== LPE O-16:2 ==

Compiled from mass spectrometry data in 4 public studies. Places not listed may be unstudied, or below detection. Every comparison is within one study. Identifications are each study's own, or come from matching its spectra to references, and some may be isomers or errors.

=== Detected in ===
* head (Drosophila melanogaster)  1 study
* ear skin (Mus musculus)  1 study
* lung (Mus musculus)  1 study
* optic tectum (Xenopus laevis)  1 study